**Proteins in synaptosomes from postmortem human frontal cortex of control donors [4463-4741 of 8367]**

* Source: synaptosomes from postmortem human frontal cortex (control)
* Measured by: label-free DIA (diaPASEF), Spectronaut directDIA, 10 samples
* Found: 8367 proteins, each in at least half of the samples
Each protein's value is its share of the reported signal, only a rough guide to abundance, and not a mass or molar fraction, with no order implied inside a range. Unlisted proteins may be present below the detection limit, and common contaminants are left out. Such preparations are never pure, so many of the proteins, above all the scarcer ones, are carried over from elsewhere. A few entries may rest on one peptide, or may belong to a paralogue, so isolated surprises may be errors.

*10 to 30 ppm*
Phospholipid-transporting ATPase ABCA3 (ABCA3): known location: endosome and multivesicular body membrane; Cholesterol transporter ABCA5 (ABCA5): known location: Golgi and lysosome; ABC-type organic anion transporter ABCA8 (ABCA8): known location: cell membrane and basolateral cell membrane; Alpha/beta hydrolase domain-containing protein 17C (ABHD17C): known location: recycling endosome membrane and cell projection; Monoacylglycerol lipase ABHD6 (ABHD6): known location: late endosome membrane and lysosome; Arf-GAP with coiled-coil, ANK repeat and PH domain-containing protein 2 (ACAP2): known location: cell membrane and endosome membrane; Disintegrin and metalloproteinase domain-containing protein 15 (ADAM15): known location: endomembrane system and cell junction; A-kinase anchor protein 7 isoform gamma (AKAP7): known location: nucleus and cytoplasm; RAC-alpha serine/threonine-protein kinase (AKT1): known location: cytoplasm and nucleus; Alpha-1,2-mannosyltransferase ALG9 (ALG9): known location: endoplasmic reticulum; Archaemetzincin-2 (AMZ2).
Protein angel homolog 2 (ANGEL2); Anoctamin-10 (ANO10): known location: cell membrane; Acidic leucine-rich nuclear phosphoprotein 32 family member B (ANP32B): known location: nucleus and cytoplasm; Arf-GAP with Rho-GAP domain, ANK repeat and PH domain-containing protein 1 (ARAP1): known location: cytoplasm and Golgi; Rho GTPase-activating protein 20 (ARHGAP20); Rho guanine nucleotide exchange factor 10-like protein (ARHGEF10L): known location: cytoplasm; ADP-ribosylation factor-like protein 6 (ARL6): known location: cell projection and cilium membrane; Splicing regulator ARVCF (ARVCF): known location: cell junction and adherens junction; Arf-GAP with SH3 domain, ANK repeat and PH domain-containing protein 2 (ASAP2): known location: cytoplasm and Golgi; Autophagy-related protein 101 (ATG101): known location: cytoplasm and preautophagosomal structure; Autophagy-related protein 16-1 (ATG16L1): known location: cytoplasm and preautophagosomal structure membrane.
Autophagy-related protein 2 homolog A (ATG2A): known location: preautophagosomal structure membrane and lipid droplet; Phospholipid-transporting ATPase IB (ATP8A2): known location: membrane and Golgi; Lipid droplet-regulating VLDL assembly factor AUP1 (AUP1): known location: endoplasmic reticulum and lipid droplet; Azurocidin (AZU1): known location: cytoplasmic granule membrane; Bublin coiled-coil protein (BBLN): known location: cell junction and cytoplasm; Brain-enriched guanylate kinase-associated protein (BEGAIN): known location: cytoplasm and membrane; F-box/WD repeat-containing protein 1A (BTRC): known location: cytoplasm and nucleus; Complement C1q tumor necrosis factor-related protein 4 (C1QTNF4): known location: secreted; Carbonic anhydrase 7 (CA7): known location: cytoplasm; Calcium-binding and coiled-coil domain-containing protein 1 (CALCOCO1): known location: cytoplasm and nucleus; Calcium/calmodulin-dependent protein kinase type IV (CAMK4): known location: cytoplasm and nucleus.
Cullin-associated NEDD8-dissociated protein 2 (CAND2): known location: nucleus; Caveolae-associated protein 2 (CAVIN2): known location: cytoplasm and cytosol; Cerebellin-2 (CBLN2): known location: secreted; Coiled-coil domain-containing protein 28A (CCDC28A); HLA class II histocompatibility antigen gamma chain (CD74): known location: cell membrane and endoplasmic reticulum; Cadherin-11 (CDH11): known location: cell membrane; CDK5 regulatory subunit-associated protein 3 (CDK5RAP3): known location: endoplasmic reticulum and cytoplasm; CUGBP Elav-like family member 5 (CELF5): known location: nucleus and cytoplasm; CUGBP Elav-like family member 6 (CELF6): known location: nucleus and cytoplasm; Ceramide synthase 2 (CERS2): known location: endoplasmic reticulum; Centrin-2 (CETN2): known location: cytoplasm and cytoskeleton.
Probable cytosolic iron-sulfur protein assembly protein CIAO1 (CIAO1): known location: cytoplasm; Anamorsin (CIAPIN1): known location: cytoplasm and nucleus; CCR4-NOT transcription complex subunit 2 (CNOT2): known location: cytoplasm and nucleus; CCR4-NOT transcription complex subunit 4 (CNOT4): known location: cytoplasm and nucleus; Conserved oligomeric Golgi complex subunit 8 (COG8): known location: Golgi; Catechol O-methyltransferase domain-containing protein 1 (COMTD1): known location: membrane; Carboxypeptidase D (CPD): known location: cell membrane; Carboxypeptidase M (CPM): known location: cell membrane; Casein kinase I isoform gamma-2 (CSNK1G2): known location: cytoplasm and cell cortex; Cystatin-M (CST6): known location: secreted; C-terminal-binding protein 2 (CTBP2): known location: nucleus and synapse.
Cathepsin G (CTSG): known location: cell membrane and cytoplasmic granule; Cytochrome P450 7B1 (CYP7B1): known location: endoplasmic reticulum and microsome membrane; DDB1- and CUL4-associated factor 6 (DCAF6): known location: nucleus; Netrin receptor DCC (DCC): known location: membrane; Deoxycytidine kinase (DCK): known location: nucleus; Probable ATP-dependent RNA helicase DDX23 (DDX23): known location: nucleus and chromosome; Derlin-1 (DERL1): known location: endoplasmic reticulum; Dehydrogenase/reductase SDR family member 1 (DHRS1): known location: endoplasmic reticulum; Dehydrogenase/reductase SDR family member 13 (DHRS13): known location: secreted; DnaJ homolog subfamily C member 13 (DNAJC13): known location: early endosome and early endosome membrane; Deoxyribonuclease gamma (DNASE1L3): known location: nucleus and endoplasmic reticulum.
Translation initiation factor eIF2B subunit epsilon (EIF2B5): known location: cytoplasm and cytosol; Eukaryotic translation initiation factor 4E type 2 (EIF4E2): known location: cytoplasm and p-body; Eukaryotic translation initiation factor 4E transporter (EIF4ENIF1): known location: cytoplasm and p-body; Endosome/lysosome-associated apoptosis and autophagy regulator 1 (ELAPOR1): known location: cell membrane and late endosome membrane; Elongator complex protein 1 (ELP1): known location: cytoplasm and nucleus; ER membrane protein complex subunit 9 (EMC9): known location: endoplasmic reticulum; Echinoderm microtubule-associated protein-like 4 (EML4): known location: cytoplasm and cytoskeleton; Ectonucleoside triphosphate diphosphohydrolase 3 (ENTPD3): known location: cell membrane; Band 4.1-like protein 5 (EPB41L5): known location: cytoplasm and cell junction; Epoxide hydrolase 4 (EPHX4): known location: membrane; Laforin (EPM2A): known location: cytoplasm and endoplasmic reticulum.
Protein FAM136A (FAM136A); Soluble lamin-associated protein of 75 kDa (FAM169A): known location: nucleus; Protein FAM210B, mitochondrial (FAM210B): known location: mitochondrion; Protein FAM91A1 (FAM91A1): known location: Golgi and cytoplasmic vesicle; F-box/LRR-repeat protein 4 (FBXL4): known location: cytoplasm and nucleus; F-box only protein 3 (FBXO3): known location: nucleus; F-box only protein 42 (FBXO42); Low affinity immunoglobulin gamma Fc region receptor II-a (FCGR2A): known location: cell membrane; Glutamate carboxypeptidase 2 (FOLH1): known location: cell membrane and cytoplasm; FAD-dependent oxidoreductase domain-containing protein 1 (FOXRED1): known location: mitochondrion; GDP-fucose protein O-fucosyltransferase 4 (FUT11): known location: endoplasmic reticulum.
Alpha-(1,6)-fucosyltransferase (FUT8): known location: Golgi; Gamma-aminobutyric acid receptor subunit alpha-5 (GABRA5): known location: postsynaptic cell membrane and cell membrane; Polypeptide N-acetylgalactosaminyltransferase 16 (GALNT16): known location: Golgi; GAS2-like protein 1 (GAS2L1): known location: cytoplasm and cytoskeleton; Ribosome-releasing factor 2, mitochondrial (GFM2): known location: mitochondrion; Glutamine--fructose-6-phosphate aminotransferase [isomerizing] 1 (GFPT1); Golgi phosphoprotein 3 (GOLPH3): known location: Golgi and mitochondrion; Vesicle transport protein GOT1B (GOLT1B): known location: Golgi; Glypican-4 (GPC4): known location: cell membrane and secreted; Glypican-5 (GPC5): known location: cell membrane and secreted; Glycerophosphocholine phosphodiesterase GPCPD1 (GPCPD1): known location: cytoplasm and cytosol.
Glutamate receptor ionotropic, kainate 3 (GRIK3): known location: cell membrane and postsynaptic cell membrane; G protein-coupled receptor kinase 6 (GRK6): known location: membrane; General transcription factor IIF subunit 1 (GTF2F1): known location: nucleus; Very-long-chain (3R)-3-hydroxyacyl-CoA dehydratase 2 (HACD2): known location: endoplasmic reticulum; 2-hydroxyacyl-CoA lyase 1 (HACL1): known location: peroxisome; Beta-hexosaminidase subunit alpha (HEXA): known location: lysosome; Protein HID1 (HID1): known location: cytoplasm and Golgi; HLA class I histocompatibility antigen, B alpha chain (HLA-B): known location: cell membrane and endoplasmic reticulum; Signal peptide peptidase (HM13): known location: endoplasmic reticulum and membrane; Protein Hook homolog 2 (HOOK2): known location: cytoplasm and cytoskeleton; Intercellular adhesion molecule 1 (ICAM1): known location: membrane.
Isopentenyl-diphosphate Delta-isomerase 1 (IDI1): known location: peroxisome; Inhibitor of nuclear factor kappa-B kinase subunit beta (IKBKB): known location: cytoplasm and nucleus; Ras GTPase-activating-like protein IQGAP1 (IQGAP1): known location: cell membrane and nucleus; Integrin alpha-7 (ITGA7): known location: membrane; Integrin alpha-M (ITGAM): known location: cell membrane and membrane raft; Janus kinase and microtubule-interacting protein 2 (JAKMIP2): known location: Golgi; Kv channel-interacting protein 4 (KCNIP4): known location: cell membrane and cytoplasm; KH domain-containing, RNA-binding, signal transduction-associated protein 2 (KHDRBS2): known location: nucleus; Kelch-like protein 42 (KLHL42): known location: cytoplasm and cytoskeleton; LEM domain-containing protein 2 (LEMD2): known location: nucleus and cytoplasm; Leucine-rich repeat LGI family member 2 (LGI2): known location: secreted.
Lipase maturation factor 1 (LMF1): known location: endoplasmic reticulum; Phosphatidate phosphatase LPIN1 (LPIN1): known location: cytoplasm and cytosol; Leucine-rich repeat and fibronectin type-III domain-containing protein 3 (LRFN3): known location: cell membrane and cell projection; Putative RNA-binding protein Luc7-like 2 (LUC7L2): known location: nucleus and nucleoplasm; Leucine zipper putative tumor suppressor 1 (LZTS1): known location: cytoplasm and cell membrane; E3 ubiquitin-protein transferase MAEA (MAEA): known location: cytoplasm and nucleus; Melanoma-associated antigen D2 (MAGED2); Membrane-associated guanylate kinase, WW and PDZ domain-containing protein 3 (MAGI3): known location: cell membrane and cell junction; Mitogen-activated protein kinase kinase kinase 10 (MAP3K10); Mitogen-activated protein kinase kinase kinase 5 (MAP3K5): known location: cytoplasm and endoplasmic reticulum; Microtubule-associated protein 9 (MAP9): known location: cytoplasm and cytoskeleton.
Meiosis regulator and mRNA stability factor 1 (MARF1): known location: peroxisome; Microtubule-associated serine/threonine-protein kinase 2 (MAST2): known location: cytoplasm and cytoskeleton; 12S rRNA N(4)-cytidine methyltransferase METTL15 (METTL15): known location: mitochondrion; Protein-L-histidine N-pros-methyltransferase (METTL9): known location: endoplasmic reticulum and mitochondrion; Myosin phosphatase Rho-interacting protein (MPRIP): known location: cytoplasm and cytoskeleton; Mas-related G-protein coupled receptor member F (MRGPRF): known location: cell membrane; Large ribosomal subunit protein bL32m (MRPL32): known location: mitochondrion; Methylsterol monooxygenase 1 (MSMO1): known location: endoplasmic reticulum; Metastasis-associated protein MTA2 (MTA2): known location: nucleus; Microtubule-associated tumor suppressor candidate 2 (MTUS2): known location: cytoplasm and cytoskeleton; Myosin-1 (MYH1/MYH7/MYH8/…): known location: cytoplasm and myofibril.
Nicotinate phosphoribosyltransferase (NAPRT): known location: cytoplasm and cytosol; Norrin (NDP): known location: secreted; NADH dehydrogenase [ubiquinone] 1 subunit C1, mitochondrial (NDUFC1): known location: mitochondrion; Nectin-2 (NECTIN2): known location: cell membrane; Neudesin (NENF): known location: secreted and extracellular space; Nuclear factor 1 A-type (NFIA): known location: nucleus; Nucleolar protein 58 (NOP58): known location: nucleus and nucleolus; NAD(P)H dehydrogenase [quinone] 1 (NQO1): known location: cytoplasm and cytosol; Cytosolic purine 5'-nucleotidase (NT5C2): known location: cytoplasm and cytosol; 7-methylguanosine phosphate-specific 5'-nucleotidase (NT5C3B): known location: cytoplasm; Netrin-G1 (NTNG1): known location: cell membrane.
NudC domain-containing protein 1 (NUDCD1): known location: cytoplasm and nucleus; NAD-capped RNA hydrolase NUDT12 (NUDT12): known location: cytoplasm and peroxisome; Tudor-interacting repair regulator protein (NUDT16L1): known location: nucleus; Bis(5'-nucleosyl)-tetraphosphatase [asymmetrical] (NUDT2); Nuclear pore complex protein Nup88 (NUP88): known location: nucleus and nuclear pore complex; Neuronal tyrosine-phosphorylated phosphoinositide-3-kinase adapter 2 (NYAP2); OCIA domain-containing protein 2 (OCIAD2): known location: endosome and mitochondrion; Nociceptin receptor (OPRL1): known location: cell membrane and cytoplasmic vesicle; OTU domain-containing protein 4 (OTUD4): known location: cytoplasm and nucleus; Transmembrane prolyl 4-hydroxylase (P4HTM): known location: endoplasmic reticulum; Poly(rC)-binding protein 3 (PCBP3): known location: cytoplasm.
Protocadherin alpha-C2 (PCDHAC2): known location: cell membrane; GPI inositol-deacylase (PGAP1): known location: endoplasmic reticulum; Geranylgeranyl transferase type-1 subunit beta (PGGT1B); CDP-diacylglycerol--glycerol-3-phosphate 3-phosphatidyltransferase, mitochondrial (PGS1): known location: mitochondrion; Phytanoyl-CoA dioxygenase, peroxisomal (PHYH): known location: peroxisome; Phosphatidylinositol 4-phosphate 3-kinase C2 domain-containing subunit beta (PIK3C2B): known location: microsome and cell membrane; Phosphatidylinositol 4-phosphate 5-kinase-like protein 1 (PIP5KL1): known location: cytoplasm and membrane; 1-phosphatidylinositol 4,5-bisphosphate phosphodiesterase eta-2 (PLCH2): known location: cytoplasm and cell membrane; PI-PLC X domain-containing protein 3 (PLCXD3): known location: cytoplasm; Phospholipase D2 (PLD2): known location: cell membrane; Calcium/calmodulin-dependent protein kinase type 1B (PNCK): known location: cytoplasm and nucleus.
Protein O-glucosyltransferase 1 (POGLUT1): known location: endoplasmic reticulum; DNA-directed RNA polymerase II subunit GRINL1A (POLR2M): known location: nucleus; Liprin-alpha-1 (PPFIA1): known location: cytoplasm and cell cortex; Periphilin-1 (PPHLN1): known location: nucleus and cytoplasm; Apoptosis-stimulating of p53 protein 1 (PPP1R13B): known location: cytoplasm and nucleus; Protein phosphatase 1 regulatory subunit 3F (PPP1R3F): known location: membrane; Proline-rich protein 7 (PRR7): known location: cell membrane and postsynaptic cell membrane; Presenilin-1 (PSEN1): known location: endoplasmic reticulum and Golgi; Protein tyrosine phosphatase type IVA 1 (PTP4A1): known location: cell membrane and early endosome; Receptor-type tyrosine-protein phosphatase C (PTPRC): known location: cell membrane and membrane raft; Nicotinate-nucleotide pyrophosphorylase [carboxylating] (QPRT).
R3H domain-containing protein 1 (R3HDM1); Ras-related protein Rab-7L1 (RAB29): known location: cell membrane and cytoplasm; Ras-related protein Rab-39A (RAB39A): known location: cell membrane and cytoplasmic vesicle; RB1-inducible coiled-coil protein 1 (RB1CC1): known location: nucleus and cytoplasm; RNA-binding protein 8A (RBM8A): known location: nucleus and cytoplasm; Repulsive guidance molecule A (RGMA): known location: cell membrane; Regulating synaptic membrane exocytosis protein 4 (RIMS4): known location: synapse; E3 ubiquitin-protein ligase RNF25 (RNF25): known location: cytoplasm; Ribosomal protein uL24-like (RPL26L1); Regulation of nuclear pre-mRNA domain-containing protein 1A (RPRD1A): known location: nucleus; Ras-related GTP-binding protein C (RRAGC): known location: cytoplasm and nucleus.
Ribosome-binding protein 1 (RRBP1): known location: endoplasmic reticulum; Retrotransposon Gag-like protein 8C (RTL8C); Reticulon-4 receptor-like 1 (RTN4RL1): known location: cell membrane and membrane raft; Sacsin (SACS): known location: cytoplasm; Deoxynucleoside triphosphate triphosphohydrolase SAMHD1 (SAMHD1): known location: nucleus and chromosome; SANT and BTB domain regulator of class switch recombination (SANBR); Store-operated calcium entry-associated regulatory factor (SARAF): known location: endoplasmic reticulum; SAP domain-containing ribonucleoprotein (SARNP): known location: nucleus; Syndecan-4 (SDC4): known location: membrane and secreted; Succinate dehydrogenase assembly factor 1, mitochondrial (SDHAF1): known location: mitochondrion; Succinate dehydrogenase assembly factor 3, mitochondrial (SDHAF3): known location: mitochondrion.
Protein transport protein Sec24A (SEC24A): known location: cytoplasmic vesicle and copii-coated vesicle membrane; Translocation protein SEC63 homolog (SEC63): known location: endoplasmic reticulum; Semaphorin-4C (SEMA4C): known location: postsynaptic density membrane and cytoplasmic vesicle; Plasma protease C1 inhibitor (SERPING1): known location: secreted; Splicing factor 3B subunit 1 (SF3B1): known location: nucleus; SH2B adapter protein 1 (SH2B1): known location: cytoplasm and membrane; Leucine-rich repeat protein SHOC-2 (SHOC2): known location: cytoplasm and nucleus; Signal-induced proliferation-associated 1-like protein 1 (SIPA1L1): known location: cytoplasm and cytoskeleton; Solute carrier family 22 member 17 (SLC22A17): known location: cell membrane and vacuole; Zinc transporter 7 (SLC30A7): known location: Golgi and cytoplasmic vesicle; Adenosine 3'-phospho 5'-phosphosulfate transporter 1 (SLC35B2): known location: Golgi.
Sodium-coupled neutral amino acid symporter 1 (SLC38A1): known location: cell membrane; Zinc transporter ZIP12 (SLC39A12): known location: membrane; Sodium/hydrogen exchanger 7 (SLC9A7): known location: Golgi and recycling endosome membrane; Solute carrier organic anion transporter family member 3A1 (SLCO3A1): known location: basolateral cell membrane and apical cell membrane; SAFB-like transcription modulator (SLTM): known location: nucleus; Mothers against decapentaplegic homolog 1 (SMAD1): known location: cytoplasm and nucleus; Guanine nucleotide exchange protein SMCR8 (SMCR8): known location: cytoplasm and nucleus; Nonsense-mediated mRNA decay factor SMG8 (SMG8); SPARC-related modular calcium-binding protein 1 (SMOC1): known location: secreted and extracellular space; Histone-lysine N-methyltransferase SMYD3 (SMYD3): known location: cytoplasm and nucleus; VPS10 domain-containing receptor SorCS2 (SORCS2): known location: cell membrane and cell projection.
VPS10 domain-containing receptor SorCS3 (SORCS3): known location: cell membrane and synaptic cell membrane; Transcription factor Sp9 (SP9): known location: nucleus; Spastin (SPAST): known location: membrane and endoplasmic reticulum; Spermatogenesis-associated protein 33 (SPATA33): known location: cytoplasm and cytosol; Serine palmitoyltransferase 2 (SPTLC2): known location: endoplasmic reticulum; Serine/arginine-rich splicing factor 4 (SRSF4): known location: nucleus; RNA polymerase II subunit A C-terminal domain phosphatase SSU72 (SSU72): known location: nucleus and cytoplasm; Signal transducer and activator of transcription 3 (STAT3): known location: cytoplasm and nucleus; Stonin-2 (STON2): known location: cytoplasm and membrane; Spermatid perinuclear RNA-binding protein (STRBP): known location: cytoplasm; Striatin-interacting protein 2 (STRIP2): known location: cytoplasm.
Syntaxin-2 (STX2): known location: membrane; Formylglycine-generating enzyme (SUMF1): known location: endoplasmic reticulum; Threonine--tRNA ligase, mitochondrial (TARS2): known location: mitochondrion; TBC1 domain family member 25 (TBC1D25): known location: cytoplasm and cytoplasmic vesicle; TRPM8 channel-associated factor 1 (TCAF1): known location: cell membrane; Transcription elongation factor A protein 2 (TCEA2): known location: nucleus; THO complex subunit 5 (THOC5): known location: nucleus and cytoplasm; Mitochondrial import inner membrane translocase subunit Tim17-B (TIMM17B): known location: mitochondrion; Transmembrane and coiled-coil domains protein 2 (TMCC2): known location: endoplasmic reticulum; Tomoregulin-2 (TMEFF2): known location: membrane and secreted; Transmembrane protein 143 (TMEM143): known location: membrane.
Transmembrane protein 19 (TMEM19): known location: membrane; Transmembrane protein 223 (TMEM223): known location: mitochondrion; Transmembrane protein 231 (TMEM231): known location: cell projection and cilium membrane; Transmembrane protein 263 (TMEM263): known location: membrane; Transmembrane protein 62 (TMEM62): known location: membrane; Mechanosensitive cation channel TMEM63A (TMEM63A): known location: lysosome and early endosome membrane; Pseudouridylate synthase TRUB1 (TRUB1): known location: nucleus and cytoplasm; Tetraspanin-15 (TSPAN15): known location: cell membrane and late endosome membrane; Tetraspanin-6 (TSPAN6): known location: membrane; Testis-specific Y-encoded-like protein 5 (TSPYL5); Gamma-taxilin (TXLNG): known location: nucleus and cytoplasm.
Thioredoxin domain-containing protein 12 (TXNDC12): known location: endoplasmic reticulum; Serine/threonine-protein kinase ULK3 (ULK3): known location: cytoplasm; Uridine 5'-monophosphate synthase (UMPS); Protein unc-80 homolog (UNC80): known location: cell membrane; Uracil-DNA glycosylase (UNG): known location: mitochondrion and nucleus; Regulator of nonsense transcripts 2 (UPF2): known location: cytoplasm and perinuclear region; Ubiquitin carboxyl-terminal hydrolase 15 (USP15): known location: cytoplasm and nucleus; Vasodilator-stimulated phosphoprotein (VASP): known location: cytoplasm and cytoskeleton; WD repeat domain phosphoinositide-interacting protein 3 (WDR45B): known location: preautophagosomal structure and lysosome; Xaa-Pro aminopeptidase 3 (XPNPEP3): known location: mitochondrion and cytoplasm; Ubiquitin thioesterase OTU1 (YOD1): known location: cytoplasm.
YTH domain-containing family protein 2 (YTHDF2): known location: cytoplasm and cytosol; Zinc finger CCCH domain-containing protein 18 (ZC3H18): known location: nucleus; Zinc finger CCCH-type antiviral protein 1 (ZC3HAV1): known location: cytoplasm and nucleus; Zinc finger MIZ domain-containing protein 2 (ZMIZ2): known location: nucleus.